## UBE2M (NEDD8-conjugating enzyme UBC12) in Macaca mulatta

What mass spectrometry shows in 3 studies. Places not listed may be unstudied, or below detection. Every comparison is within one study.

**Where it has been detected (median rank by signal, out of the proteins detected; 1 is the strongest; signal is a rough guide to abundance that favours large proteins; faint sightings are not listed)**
hippocampus — #640 of 5800 (1 study)
pituitary gland — #780 of 7200 (1 study)
hypothalamus — #790 of 6100 (1 study)
superior temporal gyrus — #860 of 6000 (1 study)
supramarginal gyrus — #910 of 6200 (1 study)
adrenal gland — #1000 of 7100 (1 study)
frontal pole — #1000 of 6000 (1 study)
duodenum — #1100 of 5900 (1 study)
pancreas — #1000 of 5300 (1 study)
thymus — #1200 of 6800 (1 study)
uterus — #1000 of 4800 (1 study)
ileocecum — #1100 of 5300 (1 study)
cecum — #1200 of 6500 (1 study)
aortic arch — #1100 of 4800 (1 study)
stomach — #1400 of 6600 (1 study)
lung — #1400 of 6200 (1 study)
heart — #1000 of 3300 (1 study)
seminal plasma — #720 of 1600 (1 study)
skeletal muscle — #820 of 2000 (1 study)
spleen — #1500 of 6400 (1 study)
fallopian tube — #1500 of 6400 (1 study)
entorhinal cortex — #710 of 1300 (1 study)
ovary — #1400 of 4400 (1 study)
skin of back — #1500 of 5300 (1 study)
femoral vein — #1300 of 3300 (1 study)
carotid artery — #1500 of 4500 (1 study)
kidney — #1700 of 5900 (1 study)
thyroid gland — #1600 of 5000 (1 study)
femoral artery — #1400 of 3500 (1 study)
facial skin — #1500 of 3400 (1 study)
liver — #2200 of 4900 (1 study)